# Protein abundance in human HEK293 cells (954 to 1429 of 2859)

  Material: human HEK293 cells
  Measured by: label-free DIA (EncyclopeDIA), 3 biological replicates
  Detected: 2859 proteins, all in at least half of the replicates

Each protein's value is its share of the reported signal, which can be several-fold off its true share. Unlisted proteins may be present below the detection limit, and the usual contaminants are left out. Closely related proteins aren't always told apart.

| rank | gene | accession | share (%) |
| --- | --- | --- | --- |
| 954 | TOMM40 | O96008 | 0.015 |
| 955 | TOMM70 | O94826 | 0.015 |
| 956 | TRIP12 | Q14669 | 0.015 |
| 957 | POLDIP3 | Q9BY77 | 0.015 |
| 958 | BAZ1B | Q9UIG0 | 0.015 |
| 959 | HEBP2 | Q9Y5Z4 | 0.015 |
| 960 | ADSL | P30566 | 0.015 |
| 961 | UBL5 | Q9BZL1 | 0.015 |
| 962 | DNAJB11 | Q9UBS4 | 0.015 |
| 963 | AGPS | O00116 | 0.015 |
| 964 | PDAP1 | Q13442 | 0.015 |
| 965 | EDF1 | O60869 | 0.015 |
| 966 | AP2A2 | O94973 | 0.015 |
| 967 | MANF | P55145 | 0.015 |
| 968 | DCTPP1 | Q9H773 | 0.015 |
| 969 | TUBA1C | Q9BQE3 | 0.015 |
| 970 | DDRGK1 | Q96HY6 | 0.015 |
| 971 | PAFAH1B3 | Q15102 | 0.015 |
| 972 | PNN | Q9H307 | 0.015 |
| 973 | IARS2 | Q9NSE4 | 0.014 |
| 974 | DCXR | Q7Z4W1 | 0.014 |
| 975 | RAC1 | P63000 | 0.014 |
| 976 | PRKAR2A | P13861 | 0.014 |
| 977 | FDFT1 | P37268 | 0.014 |
| 978 | HP1BP3 | Q5SSJ5 | 0.014 |
| 979 | UQCRFS1P1 | P0C7P4 | 0.014 |
| 980 | UBLCP1 | Q8WVY7 | 0.014 |
| 981 | NDUFV2 | P19404 | 0.014 |
| 982 | APMAP | Q9HDC9 | 0.014 |
| 983 | RAP1BL | A6NIZ1 | 0.014 |
| 984 | UFD1 | Q92890 | 0.014 |
| 985 | RPL27 | P61353 | 0.014 |
| 986 | DHX30 | Q7L2E3 | 0.014 |
| 987 | GNPDA1 | P46926 | 0.014 |
| 988 | GAPVD1 | Q14C86 | 0.014 |
| 989 | DLST | P36957 | 0.014 |
| 990 | RO60 | P10155 | 0.014 |
| 991 | PSMB3 | P49720 | 0.014 |
| 992 | NAPA | P54920 | 0.014 |
| 993 | DAP3 | P51398 | 0.014 |
| 994 | THOP1 | P52888 | 0.014 |
| 995 | RPL37A | P61513 | 0.014 |
| 996 | ERH | P84090 | 0.014 |
| 997 | OGDH | Q02218 | 0.014 |
| 998 | KLC1 | Q07866 | 0.014 |
| 999 | CAST | P20810 | 0.014 |
| 1000 | EPB41L3 | Q9Y2J2 | 0.014 |
| 1001 | VBP1 | P61758 | 0.014 |
| 1002 | ALDH9A1 | P49189 | 0.014 |
| 1003 | RAB5A | P20339 | 0.014 |
| 1004 | CTSZ | Q9UBR2 | 0.014 |
| 1005 | ACOT13 | Q9NPJ3 | 0.014 |
| 1006 | PPP5C | P53041 | 0.014 |
| 1007 | UBQLN4 | Q9NRR5 | 0.014 |
| 1008 | DENR | O43583 | 0.014 |
| 1009 | RPL38 | P63173 | 0.014 |
| 1010 | RTCA | O00442 | 0.014 |
| 1011 | UHRF1 | Q96T88 | 0.014 |
| 1012 | NPC2 | P61916 | 0.014 |
| 1013 | UCHL5 | Q9Y5K5 | 0.014 |
| 1014 | CSTF2 | P33240 | 0.014 |
| 1015 | A0A0B4J2D5 | A0A0B4J2D5 | 0.014 |
| 1016 | SMC2 | O95347 | 0.014 |
| 1017 | DTYMK | P23919 | 0.014 |
| 1018 | COPS8 | Q99627 | 0.014 |
| 1019 | CHMP5 | Q9NZZ3 | 0.014 |
| 1020 | CLIC4 | Q9Y696 | 0.014 |
| 1021 | MYH14 | Q7Z406 | 0.014 |
| 1022 | SEC31A | O94979 | 0.014 |
| 1023 | HACD3 | Q9P035 | 0.014 |
| 1024 | CD2AP | Q9Y5K6 | 0.013 |
| 1025 | GPX4 | P36969 | 0.013 |
| 1026 | CMPK1 | P30085 | 0.013 |
| 1027 | SEC13 | P55735 | 0.013 |
| 1028 | TBL3 | Q12788 | 0.013 |
| 1029 | RAVER1 | Q8IY67 | 0.013 |
| 1030 | TRIP13 | Q15645 | 0.013 |
| 1031 | SOD1 | P00441 | 0.013 |
| 1032 | DKC1 | O60832 | 0.013 |
| 1033 | CTNND1 | O60716 | 0.013 |
| 1034 | PRMT5 | O14744 | 0.013 |
| 1035 | FDPS | P14324 | 0.013 |
| 1036 | ATP5PF | P18859 | 0.013 |
| 1037 | HDAC2 | Q92769 | 0.013 |
| 1038 | AIMP1 | Q12904 | 0.013 |
| 1039 | CLIC6 | Q96NY7 | 0.013 |
| 1040 | FOXA1 | P55317 | 0.013 |
| 1041 | STAU1 | O95793 | 0.013 |
| 1042 | GRB2 | P62993 | 0.013 |
| 1043 | ATAD3C | Q5T2N8 | 0.013 |
| 1044 | PSMB7 | Q99436 | 0.013 |
| 1045 | TMX1 | Q9H3N1 | 0.013 |
| 1046 | ARL3 | P36405 | 0.013 |
| 1047 | PYGB | P11216 | 0.013 |
| 1048 | VAPA | Q9P0L0 | 0.013 |
| 1049 | PSMD4 | P55036 | 0.013 |
| 1050 | SUCLG1 | P53597 | 0.013 |
| 1051 | CSNK2A2 | P19784 | 0.013 |
| 1052 | BLVRB | P30043 | 0.013 |
| 1053 | WARS1 | P23381 | 0.013 |
| 1054 | SKP1 | P63208 | 0.013 |
| 1055 | COX7C | P15954 | 0.013 |
| 1056 | DDX27 | Q96GQ7 | 0.013 |
| 1057 | NCAPG | Q9BPX3 | 0.013 |
| 1058 | RAB14 | P61106 | 0.013 |
| 1059 | HIBADH | P31937 | 0.013 |
| 1060 | HLA-C | P10321 | 0.013 |
| 1061 | NDUFS8 | O00217 | 0.013 |
| 1062 | PDS5A | Q29RF7 | 0.013 |
| 1063 | PSMB4 | P28070 | 0.013 |
| 1064 | CLNS1A | P54105 | 0.013 |
| 1065 | GRHPR | Q9UBQ7 | 0.013 |
| 1066 | ATXN10 | Q9UBB4 | 0.013 |
| 1067 | BYSL | Q13895 | 0.013 |
| 1068 | LGALS3 | P17931 | 0.013 |
| 1069 | ZFR | Q96KR1 | 0.013 |
| 1070 | PYGL | P06737 | 0.013 |
| 1071 | PSMD9 | O00233 | 0.013 |
| 1072 | ME1 | P48163 | 0.013 |
| 1073 | ARL8A | Q96BM9 | 0.012 |
| 1074 | CNN3 | Q15417 | 0.012 |
| 1075 | TCEA1 | P23193 | 0.012 |
| 1076 | AKR7A2 | O43488 | 0.012 |
| 1077 | LSM8 | O95777 | 0.012 |
| 1078 | TWF1 | Q12792 | 0.012 |
| 1079 | RBM25 | P49756 | 0.012 |
| 1080 | GNS | P15586 | 0.012 |
| 1081 | SMARCC2 | Q8TAQ2 | 0.012 |
| 1082 | CDKN2A | P42771 | 0.012 |
| 1083 | UAP1 | Q16222 | 0.012 |
| 1084 | MOV10 | Q9HCE1 | 0.012 |
| 1085 | COLGALT1 | Q8NBJ5 | 0.012 |
| 1086 | PCNP | Q8WW12 | 0.012 |
| 1087 | KIFBP | Q96EK5 | 0.012 |
| 1088 | ADD1 | P35611 | 0.012 |
| 1089 | LPCAT1 | Q8NF37 | 0.012 |
| 1090 | CAPN2 | P17655 | 0.012 |
| 1091 | CKMT1A | P12532 | 0.012 |
| 1092 | MYO1B | O43795 | 0.012 |
| 1093 | HSPBP1 | Q9NZL4 | 0.012 |
| 1094 | ARPC5L | Q9BPX5 | 0.012 |
| 1095 | PAPSS2 | O95340 | 0.012 |
| 1096 | XPNPEP1 | Q9NQW7 | 0.012 |
| 1097 | CPVL | Q9H3G5 | 0.012 |
| 1098 | EIF4E | P06730 | 0.012 |
| 1099 | RTN4 | Q9NQC3 | 0.012 |
| 1100 | AHCYL1 | O43865 | 0.012 |
| 1101 | LBR | Q14739 | 0.012 |
| 1102 | NCBP1 | Q09161 | 0.012 |
| 1103 | USP7 | Q93009 | 0.012 |
| 1104 | CHMP4B | Q9H444 | 0.012 |
| 1105 | SARS2 | Q9NP81 | 0.012 |
| 1106 | PABPN1 | Q86U42 | 0.012 |
| 1107 | COPS4 | Q9BT78 | 0.012 |
| 1108 | GEMIN5 | Q8TEQ6 | 0.012 |
| 1109 | FKBP1A | P62942 | 0.012 |
| 1110 | PNO1 | Q9NRX1 | 0.012 |
| 1111 | TXNL1 | O43396 | 0.012 |
| 1112 | GLG1 | Q92896 | 0.012 |
| 1113 | VPS4B | O75351 | 0.012 |
| 1114 | RRP12 | Q5JTH9 | 0.012 |
| 1115 | FTSJ3 | Q8IY81 | 0.012 |
| 1116 | LUC7L3 | O95232 | 0.012 |
| 1117 | FDXR | P22570 | 0.011 |
| 1118 | TFAM | Q00059 | 0.011 |
| 1119 | COPS3 | Q9UNS2 | 0.011 |
| 1120 | RPL7L1 | Q6DKI1 | 0.011 |
| 1121 | CYC1 | P08574 | 0.011 |
| 1122 | ADH5 | P11766 | 0.011 |
| 1123 | LIG3 | P49916 | 0.011 |
| 1124 | CA2 | P00918 | 0.011 |
| 1125 | PIN4 | Q9Y237 | 0.011 |
| 1126 | SNX2 | O60749 | 0.011 |
| 1127 | LSM2 | Q9Y333 | 0.011 |
| 1128 | MRTO4 | Q9UKD2 | 0.011 |
| 1129 | KPNA5 | O15131 | 0.011 |
| 1130 | PSMD8 | P48556 | 0.011 |
| 1131 | CBX1 | P83916 | 0.011 |
| 1132 | KDM1A | O60341 | 0.011 |
| 1133 | SLC25A1 | P53007 | 0.011 |
| 1134 | EEA1 | Q15075 | 0.011 |
| 1135 | ALDH5A1 | P51649 | 0.011 |
| 1136 | ATP2A1 | O14983 | 0.011 |
| 1137 | PYCR2 | Q96C36 | 0.011 |
| 1138 | GRPEL1 | Q9HAV7 | 0.011 |
| 1139 | PMPCA | Q10713 | 0.011 |
| 1140 | FXR2 | P51116 | 0.011 |
| 1141 | NDUFB10 | O96000 | 0.011 |
| 1142 | SRPK1 | Q96SB4 | 0.011 |
| 1143 | MTHFD2 | P13995 | 0.011 |
| 1144 | NIPSNAP2 | O75323 | 0.011 |
| 1145 | PLCG1 | P19174 | 0.011 |
| 1146 | RPS27A | P62979 | 0.011 |
| 1147 | XRCC1 | P18887 | 0.011 |
| 1148 | ARPC1A | Q92747 | 0.011 |
| 1149 | NPLOC4 | Q8TAT6 | 0.011 |
| 1150 | SRP9 | P49458 | 0.011 |
| 1151 | TSN | Q15631 | 0.011 |
| 1152 | HGS | O14964 | 0.011 |
| 1153 | MACF1 | Q9UPN3 | 0.011 |
| 1154 | PTPA | Q15257 | 0.011 |
| 1155 | NNT | Q13423 | 0.011 |
| 1156 | PDLIM5 | Q96HC4 | 0.011 |
| 1157 | CALD1 | Q05682 | 0.011 |
| 1158 | HSD17B12 | Q53GQ0 | 0.011 |
| 1159 | VPS26A | O75436 | 0.011 |
| 1160 | PGM2 | Q96G03 | 0.011 |
| 1161 | SFXN3 | Q9BWM7 | 0.011 |
| 1162 | METAP2 | P50579 | 0.011 |
| 1163 | BAX | Q07812 | 0.011 |
| 1164 | ELOC | Q15369 | 0.011 |
| 1165 | RGPD3 | A6NKT7 | 0.011 |
| 1166 | ALDH16A1 | Q8IZ83 | 0.011 |
| 1167 | EIF3H | O15372 | 0.011 |
| 1168 | RAB2A | P61019 | 0.011 |
| 1169 | GNL3 | Q9BVP2 | 0.011 |
| 1170 | NDUFA4 | O00483 | 0.011 |
| 1171 | PPP1R12A | O14974 | 0.011 |
| 1172 | MMUT | P22033 | 0.011 |
| 1173 | AAAS | Q9NRG9 | 0.011 |
| 1174 | MTPN | P58546 | 0.011 |
| 1175 | DNAJA1 | P31689 | 0.011 |
| 1176 | NTPCR | Q9BSD7 | 0.011 |
| 1177 | WDR5 | P61964 | 0.011 |
| 1178 | RAB21 | Q9UL25 | 0.011 |
| 1179 | SLC12A2 | P55011 | 0.011 |
| 1180 | ACBD3 | Q9H3P7 | 0.01 |
| 1181 | GLB1 | P16278 | 0.01 |
| 1182 | GSPT1 | P15170 | 0.01 |
| 1183 | MAN2B1 | O00754 | 0.01 |
| 1184 | PM20D2 | Q8IYS1 | 0.01 |
| 1185 | SLIRP | Q9GZT3 | 0.01 |
| 1186 | TRAPPC3 | O43617 | 0.01 |
| 1187 | P3H1 | Q32P28 | 0.01 |
| 1188 | EIF3J | O75822 | 0.01 |
| 1189 | ECI1 | P42126 | 0.01 |
| 1190 | SCRIB | Q14160 | 0.01 |
| 1191 | KTN1 | Q86UP2 | 0.01 |
| 1192 | COPE | O14579 | 0.01 |
| 1193 | TMED9 | Q9BVK6 | 0.01 |
| 1194 | ACADM | P11310 | 0.01 |
| 1195 | NDUFS2 | O75306 | 0.01 |
| 1196 | PLP2 | Q04941 | 0.01 |
| 1197 | NDUFA13 | Q9P0J0 | 0.01 |
| 1198 | CPNE1 | Q99829 | 0.01 |
| 1199 | PKN2 | Q16513 | 0.01 |
| 1200 | MLEC | Q14165 | 0.01 |
| 1201 | SUCLA2 | Q9P2R7 | 0.01 |
| 1202 | PTMA | P06454 | 0.01 |
| 1203 | SH3GL1 | Q99961 | 0.01 |
| 1204 | CAPN1 | P07384 | 0.01 |
| 1205 | NENF | Q9UMX5 | 0.01 |
| 1206 | FKBP5 | Q13451 | 0.01 |
| 1207 | HMGB2 | P26583 | 0.01 |
| 1208 | ARPC1B | O15143 | 0.01 |
| 1209 | GORASP2 | Q9H8Y8 | 0.01 |
| 1210 | GCLM | P48507 | 0.01 |
| 1211 | SUCLG2 | Q96I99 | 0.01 |
| 1212 | PAIP1 | Q9H074 | 0.01 |
| 1213 | TJP1 | Q07157 | 0.0099 |
| 1214 | WDR77 | Q9BQA1 | 0.0099 |
| 1215 | HINT2 | Q9BX68 | 0.0099 |
| 1216 | HSDL2 | Q6YN16 | 0.0099 |
| 1217 | MCMBP | Q9BTE3 | 0.0099 |
| 1218 | TPD52L2 | O43399 | 0.0098 |
| 1219 | PDCD11 | Q14690 | 0.0098 |
| 1220 | MRE11 | P49959 | 0.0098 |
| 1221 | ATAD3B | Q5T9A4 | 0.0098 |
| 1222 | MTAP | Q13126 | 0.0098 |
| 1223 | ESD | P10768 | 0.0097 |
| 1224 | GLS | O94925 | 0.0097 |
| 1225 | GAA | P10253 | 0.0097 |
| 1226 | TIMM8B | Q9Y5J9 | 0.0097 |
| 1227 | SULT1A3 | P0DMM9 | 0.0097 |
| 1228 | RDH11 | Q8TC12 | 0.0096 |
| 1229 | PUM3 | Q15397 | 0.0096 |
| 1230 | FH | P07954 | 0.0096 |
| 1231 | POLDIP2 | Q9Y2S7 | 0.0096 |
| 1232 | CD2BP2 | O95400 | 0.0095 |
| 1233 | EIF2A | Q9BY44 | 0.0095 |
| 1234 | RHOB | P62745 | 0.0095 |
| 1235 | EIF4A2 | Q14240 | 0.0095 |
| 1236 | QKI | Q96PU8 | 0.0095 |
| 1237 | IK | Q13123 | 0.0095 |
| 1238 | NRAS | P01111 | 0.0095 |
| 1239 | SCAMP3 | O14828 | 0.0095 |
| 1240 | SRSF11 | Q05519 | 0.0095 |
| 1241 | PFDN1 | O60925 | 0.0095 |
| 1242 | SLC25A4 | P12235 | 0.0094 |
| 1243 | PRPS1 | P60891 | 0.0094 |
| 1244 | STAT3 | P40763 | 0.0094 |
| 1245 | ACO1 | P21399 | 0.0094 |
| 1246 | CTNNA2 | P26232 | 0.0094 |
| 1247 | COPZ1 | P61923 | 0.0093 |
| 1248 | STT3A | P46977 | 0.0093 |
| 1249 | FANCI | Q9NVI1 | 0.0093 |
| 1250 | PDCL3 | Q9H2J4 | 0.0093 |
| 1251 | FXR1 | P51114 | 0.0093 |
| 1252 | GSTK1 | Q9Y2Q3 | 0.0093 |
| 1253 | CNOT1 | A5YKK6 | 0.0093 |
| 1254 | UBR4 | Q5T4S7 | 0.0093 |
| 1255 | RECQL | P46063 | 0.0093 |
| 1256 | CHAF1B | Q13112 | 0.0092 |
| 1257 | EXOSC2 | Q13868 | 0.0092 |
| 1258 | NANS | Q9NR45 | 0.0092 |
| 1259 | DLAT | P10515 | 0.0092 |
| 1260 | MYO6 | Q9UM54 | 0.0092 |
| 1261 | NDUFA5 | Q16718 | 0.0092 |
| 1262 | UBE2L3 | P68036 | 0.0092 |
| 1263 | NUP88 | Q99567 | 0.0092 |
| 1264 | CORO1B | Q9BR76 | 0.0092 |
| 1265 | SSR1 | P43307 | 0.0091 |
| 1266 | SLC25A11 | Q02978 | 0.0091 |
| 1267 | POLR2B | P30876 | 0.0091 |
| 1268 | LETM1 | O95202 | 0.0091 |
| 1269 | UBE2K | P61086 | 0.0091 |
| 1270 | NLE1 | Q9NVX2 | 0.0091 |
| 1271 | SNRPC | P09234 | 0.0091 |
| 1272 | EXOSC9 | Q06265 | 0.0091 |
| 1273 | MYCBP | Q99417 | 0.009 |
| 1274 | KIF2A | O00139 | 0.009 |
| 1275 | TRMT1 | Q9NXH9 | 0.009 |
| 1276 | F11R | Q9Y624 | 0.009 |
| 1277 | RBM4 | Q9BWF3 | 0.009 |
| 1278 | CNBP | P62633 | 0.009 |
| 1279 | CPSF1 | Q10570 | 0.009 |
| 1280 | AIP | O00170 | 0.0089 |
| 1281 | PEPD | P12955 | 0.0089 |
| 1282 | PRPF4 | O43172 | 0.0089 |
| 1283 | UBTF | P17480 | 0.0089 |
| 1284 | NIT2 | Q9NQR4 | 0.0089 |
| 1285 | PGAM5 | Q96HS1 | 0.0089 |
| 1286 | ATP2B1 | P20020 | 0.0089 |
| 1287 | TSR1 | Q2NL82 | 0.0088 |
| 1288 | PPID | Q08752 | 0.0088 |
| 1289 | HLA-A | P04439 | 0.0088 |
| 1290 | UTP18 | Q9Y5J1 | 0.0088 |
| 1291 | PBDC1 | Q9BVG4 | 0.0088 |
| 1292 | SRPRB | Q9Y5M8 | 0.0088 |
| 1293 | FUBP3 | Q96I24 | 0.0088 |
| 1294 | RAD23B | P54727 | 0.0088 |
| 1295 | BOP1 | Q14137 | 0.0088 |
| 1296 | EMC2 | Q15006 | 0.0088 |
| 1297 | PSMG1 | O95456 | 0.0088 |
| 1298 | EPHX1 | P07099 | 0.0088 |
| 1299 | DARS2 | Q6PI48 | 0.0088 |
| 1300 | SAFB2 | Q14151 | 0.0088 |
| 1301 | ELOB | Q15370 | 0.0088 |
| 1302 | NCAPD2 | Q15021 | 0.0088 |
| 1303 | CLINT1 | Q14677 | 0.0087 |
| 1304 | IDE | P14735 | 0.0087 |
| 1305 | VAPB | O95292 | 0.0087 |
| 1306 | AP3B1 | O00203 | 0.0087 |
| 1307 | NDUFA9 | Q16795 | 0.0087 |
| 1308 | PPP1CA | P62136 | 0.0087 |
| 1309 | CHLSN | Q9BRJ6 | 0.0087 |
| 1310 | RBBP4 | Q09028 | 0.0087 |
| 1311 | PFN2 | P35080 | 0.0087 |
| 1312 | COA6 | Q5JTJ3 | 0.0086 |
| 1313 | RBM42 | Q9BTD8 | 0.0086 |
| 1314 | GSN | P06396 | 0.0086 |
| 1315 | RFC4 | P35249 | 0.0086 |
| 1316 | DYNLL1 | P63167 | 0.0086 |
| 1317 | IPO9 | Q96P70 | 0.0086 |
| 1318 | B2M | P61769 | 0.0086 |
| 1319 | SMAD9 | O15198 | 0.0086 |
| 1320 | SEC23IP | Q9Y6Y8 | 0.0085 |
| 1321 | FIS1 | Q9Y3D6 | 0.0085 |
| 1322 | GALNT2 | Q10471 | 0.0085 |
| 1323 | MTDH | Q86UE4 | 0.0085 |
| 1324 | ATP4A | P20648 | 0.0085 |
| 1325 | NUP153 | P49790 | 0.0084 |
| 1326 | NHP2 | Q9NX24 | 0.0084 |
| 1327 | PSMD5 | Q16401 | 0.0084 |
| 1328 | WDR18 | Q9BV38 | 0.0084 |
| 1329 | TACO1 | Q9BSH4 | 0.0084 |
| 1330 | ENO2 | P09104 | 0.0084 |
| 1331 | TMOD3 | Q9NYL9 | 0.0084 |
| 1332 | SPR | P35270 | 0.0084 |
| 1333 | GRWD1 | Q9BQ67 | 0.0084 |
| 1334 | ARF5 | P84085 | 0.0084 |
| 1335 | ZC3H14 | Q6PJT7 | 0.0083 |
| 1336 | CTNNB1 | P35222 | 0.0083 |
| 1337 | ILKAP | Q9H0C8 | 0.0083 |
| 1338 | DYNC1I2 | Q13409 | 0.0083 |
| 1339 | ADRM1 | Q16186 | 0.0083 |
| 1340 | COASY | Q13057 | 0.0083 |
| 1341 | CYP51A1 | Q16850 | 0.0083 |
| 1342 | SURF4 | O15260 | 0.0082 |
| 1343 | NUP98 | P52948 | 0.0082 |
| 1344 | IDI1 | Q13907 | 0.0082 |
| 1345 | ARPC3 | O15145 | 0.0082 |
| 1346 | GIGYF2 | Q6Y7W6 | 0.0082 |
| 1347 | CIAPIN1 | Q6FI81 | 0.0082 |
| 1348 | GLRX | P35754 | 0.0082 |
| 1349 | PRPF40A | O75400 | 0.0081 |
| 1350 | MBOAT7 | Q96N66 | 0.0081 |
| 1351 | FAM98A | Q8NCA5 | 0.0081 |
| 1352 | WDR12 | Q9GZL7 | 0.0081 |
| 1353 | SEC16A | O15027 | 0.0081 |
| 1354 | SEPTIN11 | Q9NVA2 | 0.0081 |
| 1355 | BZW2 | Q9Y6E2 | 0.0081 |
| 1356 | STK25 | O00506 | 0.0081 |
| 1357 | TK1 | P04183 | 0.0081 |
| 1358 | MAPK1 | P28482 | 0.008 |
| 1359 | EIF3G | O75821 | 0.008 |
| 1360 | EHD4 | Q9H223 | 0.008 |
| 1361 | CDC5L | Q99459 | 0.008 |
| 1362 | ELP1 | O95163 | 0.008 |
| 1363 | TXNDC12 | O95881 | 0.008 |
| 1364 | PELP1 | Q8IZL8 | 0.008 |
| 1365 | MPST | P25325 | 0.008 |
| 1366 | BRIX1 | Q8TDN6 | 0.008 |
| 1367 | NAGK | Q9UJ70 | 0.008 |
| 1368 | POLR1C | O15160 | 0.0079 |
| 1369 | SUPT5H | O00267 | 0.0079 |
| 1370 | IDH3B | O43837 | 0.0079 |
| 1371 | FLII | Q13045 | 0.0079 |
| 1372 | NUBP2 | Q9Y5Y2 | 0.0079 |
| 1373 | NUP35 | Q8NFH5 | 0.0079 |
| 1374 | MESD | Q14696 | 0.0079 |
| 1375 | CCDC47 | Q96A33 | 0.0079 |
| 1376 | FKBP2 | P26885 | 0.0078 |
| 1377 | ATP1B1 | P05026 | 0.0078 |
| 1378 | PSME2 | Q9UL46 | 0.0078 |
| 1379 | PYM1 | Q9BRP8 | 0.0078 |
| 1380 | CLTB | P09497 | 0.0078 |
| 1381 | TBRG4 | Q969Z0 | 0.0078 |
| 1382 | PPT1 | P50897 | 0.0078 |
| 1383 | MRPL37 | Q9BZE1 | 0.0078 |
| 1384 | WBP11 | Q9Y2W2 | 0.0078 |
| 1385 | YTHDF3 | Q7Z739 | 0.0078 |
| 1386 | TECR | Q9NZ01 | 0.0078 |
| 1387 | AP1G1 | O43747 | 0.0077 |
| 1388 | ACADSB | P45954 | 0.0077 |
| 1389 | RAB5C | P51148 | 0.0077 |
| 1390 | MMS19 | Q96T76 | 0.0077 |
| 1391 | STK26 | Q9P289 | 0.0077 |
| 1392 | AP3S1 | Q92572 | 0.0077 |
| 1393 | RPA2 | P15927 | 0.0077 |
| 1394 | CLUH | O75153 | 0.0077 |
| 1395 | NT5DC1 | Q5TFE4 | 0.0077 |
| 1396 | SYAP1 | Q96A49 | 0.0077 |
| 1397 | MTX2 | O75431 | 0.0077 |
| 1398 | PTRH2 | Q9Y3E5 | 0.0076 |
| 1399 | USP9Y | O00507 | 0.0076 |
| 1400 | PGM3 | O95394 | 0.0076 |
| 1401 | COX5B | P10606 | 0.0076 |
| 1402 | POLR2C | P19387 | 0.0076 |
| 1403 | PAF1 | Q8N7H5 | 0.0076 |
| 1404 | HEATR1 | Q9H583 | 0.0076 |
| 1405 | PAPSS1 | O43252 | 0.0076 |
| 1406 | CAT | P04040 | 0.0076 |
| 1407 | CSRP1 | P21291 | 0.0075 |
| 1408 | ATP6V1B1 | P15313 | 0.0075 |
| 1409 | SACM1L | Q9NTJ5 | 0.0075 |
| 1410 | TARS3 | A2RTX5 | 0.0075 |
| 1411 | HIBCH | Q6NVY1 | 0.0075 |
| 1412 | BCAS2 | O75934 | 0.0075 |
| 1413 | PPAT | Q06203 | 0.0075 |
| 1414 | SRPK2 | P78362 | 0.0075 |
| 1415 | NEDD8 | Q15843 | 0.0074 |
| 1416 | PDXDC1 | Q6P996 | 0.0074 |
| 1417 | PNPT1 | Q8TCS8 | 0.0074 |
| 1418 | PES1 | O00541 | 0.0074 |
| 1419 | SUMF2 | Q8NBJ7 | 0.0074 |
| 1420 | GFM1 | Q96RP9 | 0.0074 |
| 1421 | PDXK | O00764 | 0.0073 |
| 1422 | PDE12 | Q6L8Q7 | 0.0073 |
| 1423 | BRAT1 | Q6PJG6 | 0.0073 |
| 1424 | CUL4A | Q13619 | 0.0073 |
| 1425 | AARS2 | Q5JTZ9 | 0.0073 |
| 1426 | DDTL | A6NHG4 | 0.0073 |
| 1427 | SET | Q01105 | 0.0073 |
| 1428 | ALDH2 | P05091 | 0.0073 |
| 1429 | OXCT1 | P55809 | 0.0073 |